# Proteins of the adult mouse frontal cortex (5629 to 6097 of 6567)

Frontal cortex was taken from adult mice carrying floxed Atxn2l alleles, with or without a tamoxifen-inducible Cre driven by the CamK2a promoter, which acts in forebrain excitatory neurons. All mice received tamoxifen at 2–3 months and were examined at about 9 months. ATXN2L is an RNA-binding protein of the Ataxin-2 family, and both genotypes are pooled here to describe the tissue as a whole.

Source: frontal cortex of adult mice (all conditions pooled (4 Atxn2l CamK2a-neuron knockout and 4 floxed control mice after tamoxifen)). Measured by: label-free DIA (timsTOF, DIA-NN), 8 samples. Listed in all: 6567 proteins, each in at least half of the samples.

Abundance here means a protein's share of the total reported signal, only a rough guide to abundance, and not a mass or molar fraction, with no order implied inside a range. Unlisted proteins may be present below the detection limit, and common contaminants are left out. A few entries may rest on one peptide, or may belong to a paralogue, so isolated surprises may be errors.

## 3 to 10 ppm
symbol	name	organism
AATF		
ABCB4		
ABCD1		
ABHD17C		
ACE		
ACTL6A		
ADCY6		
AHCTF1		
AKAP13		
AKAP6		
ANAPC11		
ANAPC16		
ANAPC5		
ANKH		
ANKLE2		
ANKRD27		
ANKRD45		
ANKRD50		
ANO4		
AP4M1		
AP4S1		
APBB3		
ARAP1		
ARFGAP3		
ARHGAP18		
ARHGAP22		
ARHGEF18		
ARID4A		
ARID4B		
ARMC9		
ASB13		
ASCC3		
ASIC4		
ATF2		
ATF7IP		
ATP11C		
ATP2A3		
ATP6V0A2		
AXIN1		
AXL		
BAIAP3		
BANP		
BBS9		
BCCIP		
BEND6		
BMPR1A		
BNIP2		
BRD1		
BTBD1		
C12orf29		
C7orf25		
C8orf34		
CA3		
CABLES1		
CALY		
CASTOR2		
CC2D2A		
CCDC134	Coiled-coil domain-containing protein 134 isoform X2	Carlito syrichta
CCNH		
CCP110		
CDH7		
CDK12		
CDK5RAP3		
CELF6		
CEP290		
CEP97		
CFAP300	Cilia- and flagella-associated protein 300	Monodelphis domestica
CHAC2		
CHCHD7		
CHD8		
CHEK1		
CHRM4		
CIAO2A		
CKMT2		
CLOCK		
CNEP1R1		
CNNM4		
CNPY4		
COG6		
COL6A2		
COMTD1		
COX7A2L		
CPQ		
CPTP		
CRACD		
CRLF3		
CRTC3		
CSNK1G2		
CTSF		
CTU2		
CXCL12		
DAD1		
DAPK3		
DCDC2		
DCP2		
DCTPP1		
DCUN1D3		
DDN		
DDX20		
DDX24		
DDX41		
DENND4A		
DENND4C		
DENND6A		
DHTKD1		
DHX35		
DHX8		
DKK3		
DLC1		
DLG5		
DNAJC24		
DOP1B		
DPH5		
DRP2		
DUSP12		
DUSP15		
DUSP28		
ECD		
ECE1		
ECEL1		
EED		
EHMT1		
ELOA		
EMC8		
EMSY		
ENOX1		
ENTPD5		
EP300		
EP400		
EPHA6		
EPHB1		
EPN3		
ESRRA		
EXOSC10		
F2		
FAM3A		
FAM89B		
FBXO4		
FBXW5		
FEZ2		
FGD6		
FGF2		
FKBP9		
FLRT1		
FMO1		
FSTL5		
FZD2		
GAA		
GALE		
GALNT1		
GALNT18		
GATAD1		
GCA		
GEMIN5		
GLCE		
GLE1		
GLRB		
GMEB2		
GNL3L		
GPR37		
GPX5		
GPX7		
GRIN2C		
GRIN2D		
GRK6		
GRN		
GSKIP		
GTF2E1		
GTF2H5		
HABP4		
HELZ		
HHATL		
HIRA		
HMBOX1		
HPF1		
HS6ST1		
HSD11B1		
HTATIP2		
ID4		
IFFO1		
IFNGR1		
IFT20		
IFT27		
IGDCC4		
IGFBP7		
IGHV1-45		
IMP3		
ING1		
ING3		
INPP5D		
INPP5K		
INTS11		
INTS5		
IPO13		
IRAK1		
IRAK4		
JPH4		
KANSL3		
KAT7		
KBTBD4		
KCNC4		
KCNH2		
KCTD6		
KDM2A		
KDM3B		
KDM5B		
KHDC4		
KICS2		
KIFC3		
KIRREL1		
KIT		
KLHDC8B		
KLHL5		
KLHL9		
KPNA5		
LAMTOR4		
LENG8		
LONP2		
LPCAT1		
LPIN1		
LRATD1		
LRCH3		
LRRC4		
LRRK2		
LRRN2		
LSM11		
LSM5		
LUM		
M6PR		
MAN1A2		
MANEAL		
MAP2K3		
MAP3K9		
MCMBP		
MED25		
MED31		
METTL13		
MME		
MOCS1		
MON1A		
MOSPD1		
MRPL46		
MRPL9		
MRPS10		
MTO1		
MVK		
MYO16		
MYO1E		
MYO5C		
MYOF		
NACC2		
NAF1		
NAGK		
NAP1L5		
NET1		
NEU1		
NFX1		
NFXL1		
NFYB		
NGFR		
NME7		
NOA1		
NOP14		
NRG3		
NSA2		
NSD3		
NUBP1		
NUDT3		
ORAI2		
OTUD5		
PAK4		
PAN3		
PARD6A		
PARD6B		
PAXIP1		
PCDH8		
PCID2		
PDE7B		
PDLIM4		
PDZD2		
PEG3		
PEX1		
PEX3		
PFKFB3		
PHAF1		
PHF1		
PHF3		
PHKG1		
PIAS1		
PIAS4		
PID1		
PIK3C2A		
PLA2G4A		
PLEKHM2		
PLEKHM3		
PLEKHO2		
PLXDC2		
PMCH		
PNPLA2		
POLR3A		
POLR3B		
POLR3E		
POMGNT1		
POMP		
PON2		
POP1		
PPFIBP1		
PPIL2		
PPOX		
PPP1R11		
PPP2R1B		
PPP4R3A		
PRAF2		
PRKCH		
PRKCQ		
PRKRIP1		
PRMT3		
PRMT9		
PRPF39		
PRR36		
PSMG3		
PTCD3		
PTDSS2		
PTPDC1		
PTPN12		
PTPRO		
PUS7L		
RAB3IL1		
RAB40C		
RAD50		
RAP1B		
RASIP1		
RBFOX1		
RBM11		
RBM12B		
RBM19		
RBM28		
RBM7		
RC3H1		
RC3H2		
RCOR1		
RCOR3		
RDH11		
RELN		
RFC2		
RFC4		
RGL1		
RIN2		
RIT1		
RND3		
RNF41		
RNGTT		
RPA2		
RPL39L		
RPL7L1		
RPUSD4		
RWDD4		
RYBP		
SAP130		
SCD		
SCRN2		
SDF2L1		
SENP8		
SETDB1		
SF3B5		
SGPL1		
SHC1		
SHPRH		
SIDT2		
SLC12A4		
SLC23A2		
SLC31A1		
SLC35B1		
SLC35F3		
SLC5A3		
SLC7A8		
SLIRP		
SLIT3		
SMARCA1		
SMC6		
SMG5		
SMOX		
SMPDL3B		
SNAP29		
SNX33		
SNX8		
SPATA2L		
SPIRE2		
STARD3		
STEEP1		
STK16		
STX18		
STXBP4		
SUFU		
SULF2		
SVIL		
SYK		
SYTL5		
TAB3		
TADA1		
TAF10		
TAF12		
TAF8		
TBL1Y		
TCAIM		
TERF2		
TESK1		
TFDP1		
THBS1		
THUMPD3		
TIMM17B		
TIMP3		
TLE1		
TLK1		
TMCO3		
TMEM106B	Transmembrane protein 106B	Sarcophilus harrisii
TMEM143	Transmembrane protein 143 isoform X2	Erinaceus europaeus
Tmem200c	T200C protein	Brachypodius melanocephalos
Tmem222	TM222 protein	Larus smithsonianus
TMEM230	Transmembrane protein 230	Trichinella britovi
TMTC1		
TNFRSF21		
TNRC6C		
TNS2		
TOMM5		
TPST1		
TRABD		
TRIM37		
TRIR		
TSEN34		
TSGA10		
TSPAN15		
TSR1		
TTC39B		
TTC8		
TUT4		
TXNL4B		
UBE2A		
UBE2W		
UBR5		
UEVLD		
UGDH		
UHRF2		
UQCC1		
USP21		
USP34		
USP45		
USP6NL		
UTP4		
VWC2		
WARS2		
WASF2		
WDR81		
XKR6		
XKR7		
XRCC6		
ZBTB11		
ZBTB8OS		
ZCCHC8		
ZCRB1		
ZFP37		
ZHX3		
ZKSCAN1		
ZNF532		
ZNF579		
ZNF668		
ZNF771		
ZNF800		
ZSCAN26		